## Proteome of activated mouse OT-I CD8 T cells carrying a non-targeting control sgRNA (rows 1–204 of 3474)

Splenic CD8 T cells from OT-I/Cas9 mice were activated, transduced with a retroviral non-targeting control guide RNA, expanded in culture and restimulated with anti-CD3 for 24 hours. Whole-cell lysates were measured by label-free mass spectrometry. These cells serve as the control for CRISPR knockout of Tmed10.

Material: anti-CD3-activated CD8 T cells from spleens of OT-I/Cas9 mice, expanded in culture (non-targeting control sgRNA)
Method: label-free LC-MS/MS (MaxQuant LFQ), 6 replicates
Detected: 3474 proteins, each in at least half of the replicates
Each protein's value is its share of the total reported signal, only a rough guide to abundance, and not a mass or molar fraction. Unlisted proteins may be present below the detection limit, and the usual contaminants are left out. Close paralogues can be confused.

gene name	protein id	amount (%)	detected in
Actg1	P63260	1.9	6/6
H2bc7/Hist1h2bp/H2bc3/…	P10853	1.7	6/6
H4c1	P62806	1.7	6/6
H2ac12/Hist1h2af/H2ac25/…	Q8CGP6	1.7	6/6
H3c2	P84228	1.5	6/6
Gapdh	P16858	1.1	6/6
Eef1a1	P10126	0.97	6/6
Gzmb	P04187	0.88	6/6
Tmsb4x	P20065	0.83	6/6
Eno1	P17182	0.68	6/6
H1-2	P15864	0.65	6/6
Pfn1	P62962	0.61	6/6
Vim	P20152	0.6	6/6
Pgk1	P09411	0.52	6/6
Lgals1	P16045	0.51	6/6
Pkm	P52480	0.51	6/6
Npm1	Q61937	0.51	6/6
Actbl2	Q8BFZ3	0.5	6/6
Tmsb10	Q6ZWY8	0.5	6/6
Ywhae	P62259	0.49	6/6
Actc1/Actg2/Acta2/…	P68033	0.47	6/6
Aldoa	P05064	0.47	6/6
Ppia	P17742	0.47	6/6
Hnrnpa2b1	O88569	0.43	6/6
H2ax	P27661	0.43	6/6
Tuba1b	P05213	0.41	6/6
Tpi1	P17751	0.39	6/6
Hspa8	P63017	0.39	6/6
Hnrnpa3	Q8BG05	0.37	6/6
Calr	P14211	0.37	6/6
H3-3a/H3-5	P84244	0.36	6/6
Rps7	P62082	0.36	6/6
Cfl1	P18760	0.35	6/6
Rpl19	P84099	0.35	6/6
H1-4	P43274	0.34	6/6
Rpl13	P47963	0.33	6/6
Ldha	P06151	0.32	6/6
Rps27a/Ubb/Ubc	P62983	0.32	6/6
Hsp90ab1	P11499	0.32	6/6
Rps4x	P62702	0.31	6/6
Tubb4b	P68372	0.31	6/6
Rpl6	P47911	0.3	6/6
Nme1	P15532	0.3	6/6
Coro1a	O89053	0.29	6/6
Hspa5	P20029	0.28	6/6
Mif	P34884	0.28	6/6
Rpl14	Q9CR57	0.28	6/6
Ywhaz	P63101	0.27	6/6
Tpm3	P21107	0.27	6/6
H1-5	P43276	0.27	6/6
Ncl	P09405	0.27	6/6
Tpm4	Q6IRU2	0.27	6/6
Rps28	P62858	0.26	6/6
Rps3a	P97351	0.26	6/6
Rps2	P25444	0.26	6/6
Slc25a5	P51881	0.26	6/6
Rpsa	P14206	0.26	6/6
Thy1	P01831	0.25	6/6
Rps16	P14131	0.25	6/6
Tpt1	P63028	0.25	6/6
Rpl27a	P14115	0.25	6/6
Rpl29	P47915	0.25	6/6
Pgam1	Q9DBJ1	0.25	6/6
Ptma	P26350	0.24	6/6
Lcp1	Q61233	0.24	6/6
Pdia3	P27773	0.24	6/6
Tubb5	P99024	0.24	6/6
Hspd1	P63038	0.24	6/6
Arhgdia	Q99PT1	0.23	6/6
Mdh2	P08249	0.23	6/6
Rpl23a	P62751	0.23	6/6
Rpl10/Rpl10l	Q6ZWV3	0.23	6/6
Rpl18	P35980	0.23	6/6
Rps26	P62855	0.23	6/6
Anxa2	P07356	0.23	6/6
Prdx1	P35700	0.22	6/6
Serbp1	Q9CY58	0.22	6/6
Nolc1	E9Q5C9	0.22	6/6
Gzma	P11032	0.22	6/6
Eef2	P58252	0.21	6/6
Prep	Q9QUR6	0.21	6/6
Rpl7a	P12970	0.21	6/6
Rps19	Q9CZX8	0.21	6/6
S100a10	P08207	0.2	6/6
Rpl23	P62830	0.2	6/6
H1-3	P43277	0.2	6/6
Rps25	P62852	0.2	6/6
Actb	P60710	0.2	6/6
Bloc1s5	Q8R015	0.2	6/6
Rplp2	P99027	0.2	6/6
Rps6	P62754	0.2	6/6
Rpl11	Q9CXW4	0.2	6/6
Rps8	P62242	0.2	6/6
Myl6	Q60605	0.19	6/6
Rps18	P62270	0.19	6/6
Hnrnpa1	P49312	0.19	6/6
Rpl8	P62918	0.19	6/6
Hmgb2	P30681	0.19	6/6
Rpl12	P35979	0.19	6/6
Ran	P62827	0.19	6/6
Ctnna3	Q65CL1	0.19	3/6
Atp5f1b	P56480	0.19	6/6
Rps14	P62264	0.19	6/6
Hist2h2aa1/H2ac20	Q6GSS7	0.19	6/6
Flii	Q9JJ28	0.19	6/6
Calm3/Calm2/Calm1	P0DP28	0.19	6/6
Sh3bgrl3	Q91VW3	0.18	6/6
Rpl5	P47962	0.18	6/6
Tagln2	Q9WVA4	0.18	6/6
Rps20	P60867	0.18	6/6
Rps15	P62843	0.18	6/6
Tkt	P40142	0.18	6/6
Rps3	P62908	0.18	6/6
Myh9	Q8VDD5	0.18	6/6
Rpl4	Q9D8E6	0.18	6/6
Rpl7	P14148	0.18	6/6
S100a6	P14069	0.17	6/6
Rpl3	P27659	0.17	6/6
Hsp90aa1	P07901	0.17	6/6
Rpl24	Q8BP67	0.17	6/6
Hsp90b1	P08113	0.17	6/6
Hnrnpd	Q60668	0.17	6/6
Hmgb1	P63158	0.17	6/6
Hnrnpab	Q99020	0.17	6/6
Hspe1	Q64433	0.17	6/6
Rps13	P62301	0.17	6/6
Rpl31	P62900	0.17	6/6
Rpl28	P41105	0.17	6/6
Hnrnpu	Q8VEK3	0.17	6/6
Eif4a1	P60843	0.16	6/6
Rpl22	P67984	0.16	6/6
Atp5f1a	Q03265	0.16	6/6
Rpl35	Q6ZWV7	0.16	6/6
Rpl15	Q9CZM2	0.16	6/6
Rps11	P62281	0.16	6/6
Rps23	P62267	0.16	6/6
Rplp1	P47955	0.16	6/6
Rps9	Q6ZWN5	0.16	6/6
Nme2	Q01768	0.16	6/6
Hnrnpk	P61979	0.15	6/6
Actr2	P61161	0.15	6/6
Rpl26	P61255	0.15	6/6
Sod1	P08228	0.15	6/6
Rplp0	P14869	0.15	6/6
Rps5	P97461	0.15	6/6
Rps27	Q6ZWU9	0.15	6/6
Txn	P10639	0.15	6/6
Rpl21	O09167	0.15	6/6
Pcbp1	P60335	0.15	6/6
Sfn	O70456	0.14	6/6
Eif5a	P63242	0.14	6/6
Rpl35a	O55142	0.14	6/6
Rpl10a	P53026	0.14	6/6
Sub1	P11031	0.14	6/6
Rps10	P63325	0.14	6/6
Rps17	P63276	0.14	6/6
Fau	P62862	0.14	6/6
Anp32a	O35381	0.14	6/6
Sfpq	Q8VIJ6	0.14	6/6
Rpl18a	P62717	0.14	6/6
Rpl17	Q9CPR4	0.14	6/6
Hnrnpm	Q9D0E1	0.13	6/6
Rpl27	P61358	0.13	6/6
Rpl30	P62889	0.13	6/6
Hint1	P70349	0.13	6/6
Set	Q9EQU5	0.13	6/6
Hnrnpc	Q9Z204	0.13	6/6
Pds5a	Q6A026	0.13	6/6
Eef1d	P57776	0.13	6/6
Pa2g4	P50580	0.13	6/6
Phb2	O35129	0.13	6/6
Ddx5	Q61656	0.13	6/6
Msn	P26041	0.13	6/6
Rpl32	P62911	0.13	6/6
Rac2	Q05144	0.13	6/6
Rpl9	P51410	0.12	6/6
Gzme	P08884	0.12	6/6
Vcp	Q01853	0.12	6/6
Rbm3	O89086	0.12	6/6
Wdr1	O88342	0.12	6/6
Rpl34	Q9D1R9	0.12	6/6
Anxa6	P14824	0.12	6/6
P4hb	P09103	0.12	6/6
Got2	P05202	0.12	6/6
Snrpd2	P62317	0.12	6/6
Tcp1	P11983	0.12	6/6
Srsf7	Q8BL97	0.12	6/6
Macroh2a1	Q9QZQ8	0.11	6/6
Ptbp1	P17225	0.11	6/6
Cotl1	Q9CQI6	0.11	6/6
Psma1	Q9R1P4	0.11	6/6
H2az2/H2az1	Q3THW5	0.11	6/6
Cdc42	P60766	0.11	6/6
Ddx21	Q9JIK5	0.11	6/6
Pdia6	Q922R8	0.11	6/6
Rpl36a	P83882	0.11	6/6
Rpl13a	P19253	0.11	6/6
Eif1	P48024	0.11	6/6
Hnrnpf	Q9Z2X1	0.1	6/6
Ctsd	P18242	0.1	6/6
Cct3	P80318	0.1	6/6
Arhgdib	Q61599	0.1	6/6
Rps15a	P62245	0.1	6/6
Gpi	P06745	0.1	6/6

Histones, actin, GAPDH and elongation factor 1-alpha are the most abundant proteins, with granzyme B, galectin-1 and coronin-1A also high, in keeping with activated cytotoxic lymphocytes. The six replicates derive from three spleens, so they are not six independent animals.